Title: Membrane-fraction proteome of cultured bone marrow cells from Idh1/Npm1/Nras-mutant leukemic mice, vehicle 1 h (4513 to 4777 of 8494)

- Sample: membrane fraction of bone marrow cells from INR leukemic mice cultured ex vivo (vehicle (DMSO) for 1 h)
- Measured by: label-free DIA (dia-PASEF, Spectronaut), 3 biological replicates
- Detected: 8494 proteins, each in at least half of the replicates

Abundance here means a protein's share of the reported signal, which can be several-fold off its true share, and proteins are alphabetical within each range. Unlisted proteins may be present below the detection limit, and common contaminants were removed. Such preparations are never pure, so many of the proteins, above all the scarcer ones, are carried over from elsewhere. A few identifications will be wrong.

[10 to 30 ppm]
Gene name	Accession	Usual location
Abca2	P41234	endosome membrane and lysosome
Abcf3	Q8K268	
Abhd13	Q80UX8	membrane
Abi3	Q8BYZ1	cytoplasm
Abt1	Q9QYL7	nucleus and nucleolus
Acp5	Q05117	lysosome
Agpat3	Q9D517	endoplasmic reticulum and nucleus
Aldoc	P05063	
Ampd3	O08739	
Anapc7	Q9WVM3	cytoplasm and cytoskeleton
Apobec1	P51908	cytoplasm and nucleus
Arel1	Q8CHG5	
Arfgef1	G3X9K3	cytoplasm and perinuclear region
Arhgef10l	A2AWP8	cytoplasm
Arhgef37	A1IGU4	
Arid1b	E9Q4N7	nucleus
Arid2	E9Q7E2	nucleus
Arl11	Q6P3A9	
Arl3	Q9WUL7	Golgi and cytoplasm
Atad2	Q8CDM1	nucleus
Atg5	Q99J83	cytoplasm and preautophagosomal structure membrane
B4galt7	Q8R087	Golgi
Bltp3b	A2RSJ4	cytoplasm and cytosol
Bmx	P97504	cytoplasm
Brat1	Q8C3R1	nucleus and cytoplasm
Bud13	Q8R149	nucleus
Casp2	P29594	
Cbll1	Q9JIY2	nucleus and nucleoplasm
Ccdc86	Q9JJ89	nucleus and chromosome
Ccs	Q9WU84	cytoplasm
Cd151	O35566	cell membrane
Cd86	P42082	cell membrane
Cebpd	Q00322	nucleus
Cebpzos	Q8BTE5	mitochondrion
Cemip2	Q5FWI3	cell membrane
Cert1	Q9EQG9	cytoplasm and Golgi
Cfap20	Q8BTU1	nucleus and cytoplasm
Chic2	Q9D9G3	membrane and Golgi
Chid1	Q922Q9	secreted and lysosome
Chmp5	Q9D7S9	cytoplasm and cytosol
Cib1	Q9Z0F4	membrane and cell membrane
Ckm	P07310	cytoplasm
Cks1b	P61025	
Cks2	P56390	
Cltb	Q6IRU5	cytoplasmic vesicle membrane and membrane
Cluh	Q5SW19	cytoplasm and cytoplasmic granule
Cmip	Q9D486	nucleus and cytoplasm
Cmklr1	P97468	cell membrane
Cnep1r1	Q3UJ81	nucleus and cytoplasm
Cnot8	Q9D8X5	cytoplasm and nucleus
Coa6	Q8BGD8	mitochondrion
Cog1	Q9Z160	Golgi
Cog5	Q8C0L8	cytoplasm and cytosol
Cryl1	Q99KP3	cytoplasm
Cryz	P47199	cytoplasm
Csf3r	P40223	membrane
Csnk1g1	Q8BTH8	cytoplasm
Csrp2	P97314	nucleus
Cul4a	Q3TCH7	
Czib	Q8BHG2	
D8Ertd738e	Q8R1F0	
Dcaf13	Q6PAC3	nucleus and nucleolus
Dgkz	Q80UP3	nucleus and cytoplasm
Dhrs3	O88876	membrane
Dhx29	Q6PGC1	cytoplasm
Dipk2a	Q3USZ8	Golgi and cytoplasmic vesicle
Dlgap4	B1AZP2	membrane
Dnajc15	Q78YY6	mitochondrion
Dxo	O70348	nucleus
Efl1	Q8C0D5	
Eif2ak3	Q9Z2B5	endoplasmic reticulum
Enoph1	Q8BGB7	cytoplasm and nucleus
Etnk1	Q9D4V0	cytoplasm
Exd2	Q8VEG4	mitochondrion and nucleus
Extl2	Q9ES89	endoplasmic reticulum
Ezh2	Q61188	nucleus and chromosome
Faim	Q9WUD8	cytoplasm
Fbxo6	Q9QZN4	cytoplasm
Fhl3	Q9R059	nucleus and cytoplasm
Fkbpl	O35450	
Flvcr1	B2RXV4	cell membrane and mitochondrion
Fmc1	Q9CR13	mitochondrion
Fndc3b	Q6NWW9	membrane
Fosl2	P47930	nucleus
Galc	P54818	lysosome
Galnt6	Q8C7U7	Golgi
Gbp5	Q8CFB4	cytoplasmic vesicle membrane and Golgi
Gck	P52792	cytoplasm and nucleus
Gemin5	Q8BX17	nucleus and nucleoplasm
Ghdc	Q99J23	endoplasmic reticulum and nucleus
Gmds	Q8K0C9	
Gmeb1	Q9JL60	nucleus and cytoplasm
Gnl3l	Q6PGG6	nucleus and nucleolus
Golga3	P55937	cytoplasm and Golgi
Gpam	Q61586	mitochondrion
Gpr132	Q9Z282	cell membrane
Gpr183	Q3U6B2	cell membrane
Gstt2	Q61133	cytoplasm and cytosol
Gtpbp3	Q923K4	mitochondrion
Heatr3	Q8BQM4	
Hirip3	Q8BLH7	nucleus
Hook3	Q8BUK6	cytoplasm and cytoskeleton
Hspa14	Q99M31	cytoplasm and cytosol
Htt	P42859	cytoplasm and nucleus
Inpp5f	Q8CDA1	membrane and clathrin-coated pit
Insrr	Q9WTL4	membrane
Ints14	Q8R3P6	nucleus
Ipo9	Q91YE6	cytoplasm and nucleus
Irak4	Q8R4K2	cytoplasm
Irf2	P23906	nucleus
Isca1	Q9D924	mitochondrion
Isg20l2	Q3U1G5	nucleus and nucleolus
Jarid2	Q62315	nucleus
Jmjd6	Q9ERI5	nucleus and nucleoplasm
Kif11	Q6P9P6	cytoplasm and cytoskeleton
Kmt5a	Q2YDW7	nucleus and chromosome
Krt8	P11679	cytoplasm and nucleus
Limd1	Q9QXD8	cytoplasm and nucleus
Lipt2	Q9D009	mitochondrion
Mafg	O54790	nucleus
Map2k4	P47809	cytoplasm and nucleus
Map4	P27546	cytoplasm and cytoskeleton
Mcub	Q810S1	mitochondrion
Med24	Q99K74	nucleus
Med27	Q9DB40	nucleus
Men1	O88559	nucleus
Mettl14	Q3UIK4	nucleus
Mfsd8	Q8BH31	endosome membrane and lysosome
Mios	Q8VE19	lysosome
Mkrn2	Q9ERV1	cytoplasm and nucleus
Mndal	D0QMC3	nucleus
Mrpl57	Q9CQF8	mitochondrion
mt-Nd2	P03893	mitochondrion
Mtmr2	Q9Z2D1	cytoplasm and early endosome membrane
Mtor	Q9JLN9	lysosome and endoplasmic reticulum
Mtpn	P62774	cytoplasm and nucleus
Mvb12a	Q78HU3	cytoplasm and cytoskeleton
Nbn	Q9R207	nucleus and chromosome
Ncam1	P13595	cell membrane
Ncapg2	Q6DFV1	nucleus
Ncaph	Q8C156	nucleus and cytoplasm
Ncor1	Q60974	nucleus
Nfat5	Q9WV30	nucleus and cytoplasm
Nhlrc3	Q8CCH2	
Nsa2	Q9CR47	nucleus and nucleolus
Ogfrl1	Q8VE52	
Oxnad1	Q8VE38	
Panx1	Q9JIP4	cell membrane and endoplasmic reticulum
Patz1	Q5NBY9	nucleus
Pde6d	O55057	cytoplasm and cytosol
Phf10	Q9D8M7	nucleus
Phf6	Q9D4J7	nucleus and nucleolus
Pi16	Q9ET66	secreted
Pigo	Q9JJI6	endoplasmic reticulum
Pih1d1	Q9CQJ2	nucleus
Plekho1	Q9JIY0	cell membrane and nucleus
Pmvk	Q9D1G2	cytoplasm and cytosol
Polr1e	Q8K202	nucleus and nucleolus
Polr1f	Q78WZ7	nucleus and nucleolus
Polr2g	P62488	nucleus
Polr2k	Q63871	nucleus and nucleolus
Polr2l	P62876	nucleus and nucleolus
Pomk	Q3TUA9	endoplasmic reticulum
Ppm1b	P36993	cytoplasm and cytosol
Pprc1	Q6NZN1	nucleus
Prex1	Q69ZK0	cytoplasm and cytosol
Prpsap1	Q9D0M1	
Prr11	Q8BHE0	cytoplasm
Ptcd1	Q8C2E4	mitochondrion
Pts	Q9R1Z7	
Q3TQI7	Q3TQI7	nucleus and chromosome
Rab5if	Q9CQT9	endoplasmic reticulum and mitochondrion
Rad51ap1	Q8C551	chromosome and nucleus
Ramp1	Q9WTJ5	cell membrane
Rassf2	Q8BMS9	nucleus and cytoplasm
Rbmx	Q9WV02	nucleus
Rcn3	Q8BH97	endoplasmic reticulum
Recql	Q9Z129	nucleus
Rfx5	Q9JL61	nucleus
Ric1	Q69ZJ7	cytoplasm and cytosol
Rnf114	Q9ET26	cytoplasm and nucleus
Rnf170	Q8CBG9	endoplasmic reticulum
Rngtt	O55236	nucleus
Rpp38	Q80UU2	nucleus and nucleolus
Rpusd3	Q14AI6	mitochondrion
Rpusd4	Q9CWX4	mitochondrion and nucleus
Rreb1	Q3UH06	nucleus
Rrp7a	Q9D1C9	nucleus and nucleolus
Runx3	Q64131	nucleus and cytoplasm
Sbf1	Q6ZPE2	cytoplasm and perinuclear region
Scaf1	Q5U4C3	nucleus
Scly	Q9JLI6	cytoplasm and cytosol
Sde2	Q8K1J5	nucleus and cytoplasm
Sema6b	O54951	cell membrane
Setd2	E9Q5F9	nucleus and chromosome
Setd3	Q91WC0	cytoplasm and nucleus
Sgf29	Q9DA08	nucleus
Sgk3	Q9ERE3	cytoplasmic vesicle and early endosome
Slc10a7	Q5PT53	cell membrane and endoplasmic reticulum
Slc17a5	Q8BN82	basolateral cell membrane and cytoplasmic vesicle
Slc25a19	Q9DAM5	mitochondrion
Slc25a28	Q8R0Z5	mitochondrion
Slc35a2	Q9R0M8	Golgi
Slc35a5	Q921R7	Golgi
Smarca2	Q6DIC0	nucleus
Smpd1	Q04519	lysosome and lipid droplet
Snf8	Q9CZ28	cytoplasm and endosome membrane
Snx13	Q6PHS6	early endosome membrane
Spred1	Q924S8	cell membrane and membrane
Srebf2	Q3U1N2	endoplasmic reticulum and Golgi
Stag1	Q9D3E6	nucleus and chromosome
Stam2	O88811	cytoplasm and early endosome membrane
Stard3	Q61542	late endosome membrane
Stk17b	Q8BG48	nucleus and cell membrane
Strbp	Q91WM1	cytoplasm and cytoskeleton
Tab1	Q8CF89	cytoplasm and cytosol
Taok2	Q6ZQ29	cytoplasmic vesicle membrane and cytoplasm
Tbc1d10c	Q8C9V1	
Tbc1d9b	Q5SVR0	membrane
Tefm	Q5SSK3	mitochondrion
Tiam1	Q60610	cell junction and cell membrane
Tle3	Q08122	nucleus
Tmem167b	Q80X45	Golgi
Tmem223	Q9CQE2	mitochondrion
Tmsb10	Q6ZWY8	cytoplasm and cytoskeleton
Tmub2	Q3V209	membrane
Tnip1	Q9WUU8	cytoplasm and nucleus
Tnni1	Q9WUZ5	
Tomm40l	Q9CZR3	mitochondrion
Top2b	Q64511	nucleus and nucleolus
Top3b	Q9Z321	
Tpcn2	Q8BWC0	late endosome membrane and lysosome
Trafd1	Q3UDK1	
Trappc13	Q3TIR1	
Trem2	Q99NH8	cell membrane and secreted
Trim21	Q62191	cytoplasm and cytoplasmic vesicle
Trim25	Q61510	cytoplasm and stress granule
Trim56	Q80VI1	cytoplasm
Trip13	Q3UA06	
Trpm7	Q923J1	cell membrane and cytoplasmic vesicle membrane
Ttc14	Q9CSP9	
Ttc9c	Q810A3	
Tubgcp2	Q921G8	cytoplasm and cytoskeleton
Tubgcp3	P58854	cytoplasm and cytoskeleton
Tusc3	Q8BTV1	endoplasmic reticulum
Tvp23b	Q9D8T4	membrane
Ubash3b	Q8BGG7	cytoplasm and nucleus
Ubtd1	Q91WB7	
Ubxn8	Q9QZ49	endoplasmic reticulum
Uck2	Q99PM9	
Usp10	P52479	cytoplasm and nucleus
Usp33	Q8R5K2	cytoplasm and perinuclear region
Utp3	Q9JI13	nucleus and nucleolus
Vps37b	Q8R0J7	late endosome membrane
Vps53	Q8CCB4	Golgi and endosome membrane
Wars2	Q9CYK1	mitochondrion
Wdr81	Q5ND34	early endosome membrane and late endosome membrane
Yipf6	Q8BR70	Golgi
Yy1	Q00899	nucleus and cytoplasm
Zdhhc6	Q9CPV7	endoplasmic reticulum
Zfand2b	Q91X58	endoplasmic reticulum
Znf516	Q7TSH3	nucleus
Znf592	Q8BHZ4	nucleus
Znf622	Q91VY9	cytoplasm and nucleus
Znrf2	Q71FD5	endosome membrane and lysosome